Trypanosoma cruzi TCDM_12448 (Cilia- and flagella-associated protein 58 central coiled coil domain-containing protein)

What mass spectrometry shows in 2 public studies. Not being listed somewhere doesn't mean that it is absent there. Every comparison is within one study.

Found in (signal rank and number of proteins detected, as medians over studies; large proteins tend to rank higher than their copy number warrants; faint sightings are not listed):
cultured cells; no. 2500 of 3700 (1 study)

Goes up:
metacyclic trypomastigotes vs epimastigotes, in Trypanosoma cruzi Sylvio X10 metacyclic trypomastigotes purified from culture vs Trypanosoma cruzi Sylvio X10 epimastigotes from axenic culture: 5.5× (n=4)
amastigotes vs epimastigotes, in Trypanosoma cruzi Sylvio X10 amastigotes purified from infected H9-C2 cardiomyocyte cultures vs Trypanosoma cruzi Sylvio X10 epimastigotes from axenic culture: 3.2× (n=4)
cell-derived trypomastigotes vs epimastigotes, in Trypanosoma cruzi Sylvio X10 cell culture-derived trypomastigotes from infected H9-C2 cardiomyocyte cultures vs Trypanosoma cruzi Sylvio X10 epimastigotes from axenic culture: 4.4× (n=4)